**Protein content of apoptotic bodies released by apoptotic human T cells [1-249 of 2245]**

Apoptotic bodies are large extracellular vesicles that dying cells shed as they break apart, and they can carry nucleic acids, nuclear material and proteins. The pannexin 1 (PANX1) channel in the plasma membrane restrains apoptotic body formation and may also influence what they contain. This sample is the untreated reference: apoptotic bodies collected from apoptotic human T cells without PANX1 inhibition or disruption.

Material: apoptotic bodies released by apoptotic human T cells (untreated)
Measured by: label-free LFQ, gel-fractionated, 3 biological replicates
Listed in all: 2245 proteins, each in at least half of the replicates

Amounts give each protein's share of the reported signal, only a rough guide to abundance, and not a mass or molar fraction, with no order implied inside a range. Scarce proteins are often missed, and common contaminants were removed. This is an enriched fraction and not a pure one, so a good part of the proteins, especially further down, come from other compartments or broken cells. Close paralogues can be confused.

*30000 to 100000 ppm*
gene_name	known_location
ACTG1	cytoplasm and cytoskeleton

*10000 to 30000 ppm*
symbol	known_location
EEF1A1/EEF1A1P5/EEF1A2	cytoplasm and nucleus
GAPDH	cytoplasm and cytosol
H2AC18/H2AC11/H2AC14/…	nucleus and chromosome
H2BC13/H2BC9/H2BC15/…	nucleus and chromosome
H3C15	nucleus and chromosome
H4C1	nucleus and chromosome
HSP90AB1	cytoplasm and melanosome
PPIA	cytoplasm and secreted
STMN1	cytoplasm and cytoskeleton
TUBA1B	cytoplasm and cytoskeleton
TUBB4B	cytoplasm and cytoskeleton

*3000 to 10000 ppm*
gene_name	known_location
ACTC1/ACTA1/ACTA2/…	cytoplasm and cytoskeleton
ALDOA	cytoplasm and myofibril
ARHGDIB	cytoplasm and cytosol
CFL1	nucleus and cytoplasm
CORO1A	cytoplasm and cytoskeleton
EEF2	cytoplasm and nucleus
ENO1	cytoplasm and cell membrane
FLNA	cytoplasm and cell cortex
GSTP1	cytoplasm and mitochondrion
HNRNPA1/HNRNPA1L2	nucleus and cytoplasm
HNRNPA2B1	nucleus and nucleoplasm
HSP90AA1	nucleus and cytoplasm
HSPA8	cytoplasm and melanosome
HSPA9	mitochondrion and nucleus
HSPD1	mitochondrion
LCP1	cytoplasm and cytoskeleton
LDHA	cytoplasm
LDHB	cytoplasm and mitochondrion
MDH2	mitochondrion
MSN	cell membrane and cytoplasm
NME2/NME2P1	cytoplasm and cell projection
PFN1	cytoplasm and cytoskeleton
PKM	cytoplasm and nucleus
PRDX1	cytoplasm and melanosome
RPS10	cytoplasm and nucleus
RPS19	cytoplasm and nucleus
RPS27A/UBC/UBB	cytoplasm and nucleus
RPS3A	cytoplasm and nucleus
TPM4	cytoplasm and cytoskeleton
TPT1	cytoplasm
TUBB	cytoplasm and cytoskeleton
YWHAZ	cytoplasm and melanosome

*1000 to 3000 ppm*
symbol	known_location
ACTN1	cytoplasm and cytoskeleton
ACTN4	nucleus and cytoplasm
ADA	cell membrane and cell junction
AHCYL1	endoplasmic reticulum and cytoplasm
ARF1/ARF3	Golgi and synapse
ARHGDIA	cytoplasm
ATP5F1A	mitochondrion and cell membrane
ATP5F1B	mitochondrion
ATP5PB	mitochondrion
ATP5PO	mitochondrion
BTF3	cytoplasm and nucleus
C1QBP	mitochondrion and nucleus
CACYBP	nucleus and cytoplasm
CALR	endoplasmic reticulum and cytoplasm
CAPZA1	cytoplasm and cytoskeleton
CCT2	cytoplasm
CCT3	cytoplasm
CCT6A	cytoplasm
CCT8	cytoplasm and cytoskeleton
CDC42	cell membrane and cytoplasm
CLTC	cytoplasmic vesicle membrane and membrane
COX4I1	mitochondrion
CSE1L	cytoplasm and nucleus
CYCS	mitochondrion
EEF1B2	
EEF1D	nucleus
EEF1G	
EIF3A	cytoplasm
EIF4A1	cytoplasm and perinuclear region
EIF5A	cytoplasm and nucleus
EZR	apical cell membrane and cell projection
FKBP1A	cytoplasm and cytosol
FLNB	cytoplasm and cell cortex
GDI2	cytoplasm and membrane
GNB1	
GOT2	mitochondrion and cell membrane
GPI	cytoplasm and secreted
GSTO1	cytoplasm and cytosol
H1-2	nucleus and chromosome
H2AC6	nucleus and chromosome
HINT1	cytoplasm and nucleus
HMGB1/HMGB1P1	nucleus and chromosome
HNRNPA3	nucleus
HNRNPC	nucleus
HNRNPD	nucleus and cytoplasm
HNRNPK	cytoplasm and nucleus
HSP90AB2P	cytoplasm
HSP90B1	endoplasmic reticulum and sarcoplasmic reticulum lumen
HSPA5	endoplasmic reticulum and melanosome
HSPE1	mitochondrion
MIF	secreted and cytoplasm
MYL6	
NCL	nucleus and nucleolus
NEDD4	cytoplasm and nucleus
NME1	cytoplasm and nucleus
NUDC	cytoplasm and cytoskeleton
PAFAH1B3	cytoplasm
PAICS	
PARK7	cell membrane and cytoplasm
PCBP2	nucleus and cytoplasm
PDIA6	endoplasmic reticulum and cell membrane
PEBP1	cytoplasm
PGAM1	
PGK1	cytoplasm and cytosol
PHB2	mitochondrion and cytoplasm
PPP1CA	cytoplasm and nucleus
PRDX2	cytoplasm
PRDX3	mitochondrion and cytoplasm
PRKCSH	endoplasmic reticulum
PSMA1	cytoplasm and nucleus
PSMA2	cytoplasm and nucleus
PSMA3	cytoplasm and nucleus
PSMA5	cytoplasm and nucleus
PSMA6	cytoplasm and nucleus
PSMB2	cytoplasm and nucleus
PSMB6	cytoplasm and nucleus
PSME2	
PTBP1	nucleus
PTPRC	cell membrane and membrane raft
RAB11B	recycling endosome membrane and cytoplasmic vesicle
RAC2	cytoplasm
RACK1	cell membrane and cytoplasm
RAN	nucleus and cytoplasm
RANBP1	
RAP1B/RAP1BL	cell membrane and cytoplasm
RHOA	cell membrane and cytoplasm
RPL10A	cytoplasm
RPL11	nucleus and nucleolus
RPL12	cytoplasm
RPL23A	cytoplasm and nucleus
RPL26	cytoplasm
RPL27	cytoplasm and cytosol
RPL29	cytoplasm
RPL31	cytoplasm
RPL35	cytoplasm
RPL35A	cytoplasm
RPL7	cytoplasm
RPL7A	cytoplasm
RPL8	cytoplasm
RPLP0/RPLP0P6	nucleus and cytoplasm
RPS11	cytoplasm and nucleus
RPS12	cytoplasm and nucleus
RPS13	cytoplasm and nucleus
RPS14	cytoplasm and nucleus
RPS15A	cytoplasm and nucleus
RPS16	cytoplasm and nucleus
RPS18	cytoplasm
RPS2	cytoplasm and nucleus
RPS20	cytoplasm
RPS23	cytoplasm and cytosol
RPS25	cytoplasm
RPS26/RPS26P11	cytoplasm and cytosol
RPS27	cytoplasm and nucleus
RPS3	cytoplasm and nucleus
RPS4X	cytoplasm and nucleus
RPS5	cytoplasm and nucleus
RPS6	cytoplasm and nucleus
RPS7	cytoplasm and cytoskeleton
RPS8	cytoplasm and membrane
RPS9	cytoplasm and nucleus
RPSA	cell membrane and cytoplasm
SEPTIN1	cytoplasm and cytoskeleton
SERBP1	cytoplasm and nucleus
SLC25A3	mitochondrion
SLC25A5	mitochondrion and membrane
SLC25A6	mitochondrion and membrane
SOD1	cytoplasm and nucleus
SSBP1	mitochondrion
STIP1	cytoplasm and nucleus
SUMO2	nucleus and pml body
TAGLN2	
TBCA	cytoplasm and cytoskeleton
TMEM109	nucleus and endoplasmic reticulum
TPI1	cytoplasm
TPM3	cytoplasm and cytoskeleton
TUBB8	cytoplasm and cytoskeleton
TXN	nucleus and cytoplasm
UBA1	cytoplasm and mitochondrion
UBE2N	nucleus and cytoplasm
VDAC1	mitochondrion and cell membrane
WDR1	cytoplasm and cytoskeleton
YBX1	cytoplasm and nucleus
YWHAB	cytoplasm and melanosome
YWHAE	nucleus and cytoplasm
YWHAG	cytoplasm and cytosol
YWHAQ	cytoplasm

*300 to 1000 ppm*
symbol	known_location
AASDHPPT	cytoplasm and cytosol
ATP5MG	mitochondrion
CANX	endoplasmic reticulum and mitochondrion
CCT4	cytoplasm and melanosome
CCT5	cytoplasm and cytoskeleton
CLIC1	nucleus and cytoplasm
COTL1	cytoplasm and cytoskeleton
DIAPH1	cell membrane and cell projection
ECH1	mitochondrion and peroxisome
EIF3H	cytoplasm
FABP5	cytoplasm and nucleus
FAM162A	mitochondrion
FASN	cytoplasm and melanosome
FH	mitochondrion and cytoplasm
GNAI2	cytoplasm and cytoskeleton
HADH	mitochondrion
HMGB2	nucleus and chromosome
HNRNPH1	nucleus and nucleoplasm
HNRNPL	nucleus and nucleoplasm
HSPA4	cytoplasm
KPNB1	cytoplasm and nucleus
MAPRE1	cytoplasm and cytoskeleton
MTHFD1	cytoplasm
MYH9	cytoplasm and cytoskeleton
NACA	cytoplasm and nucleus
PA2G4	cytoplasm and nucleus
PCNA	nucleus
PDIA3	endoplasmic reticulum and melanosome
PSMA4	cytoplasm and nucleus
PSMB4	cytoplasm and nucleus
PSMB8	cytoplasm and nucleus
PSME1	
RAB1A	Golgi and endoplasmic reticulum
RAB6A	Golgi and cytoplasmic vesicle
RPL15	cytoplasm
RPL18	cytoplasm and cytosol
RPL19	cytoplasm
RPL22	cytoplasm
RPL23	cytoplasm
RPL28	cytoplasm
RPL3	nucleus and nucleolus
RPL5	cytoplasm and nucleus
RPL6	cytoplasm and cytosol
RPL9	cytoplasm
RPS15	cytoplasm
RPS17	cytoplasm and nucleus
SFXN1	mitochondrion
SLC3A2	apical cell membrane and cell membrane
SNRPD2	cytoplasm and cytosol
SOD2	mitochondrion
SPTAN1	cytoplasm and cytoskeleton
TCP1	cytoplasm and cytosol
TKT	
TLN1	cell projection and ruffle membrane
TSN	cytoplasm and nucleus
VAT1	cytoplasm and mitochondrion
VCP	cytoplasm and cytosol
VDAC2	mitochondrion and membrane
VIM	cytoplasm and cytoskeleton

Core histones H2A, H3, H2B and H4 rank among the most abundant proteins, which fits vesicles that package chromatin fragments from the dying nucleus. The rest of the top is dominated by cytoskeletal proteins (actin, tubulins, profilin, cofilin) and glycolytic enzymes. Leukocyte proteins such as ARHGDIB, plastin-2 (LCP1) and coronin-1A reflect the T-cell origin.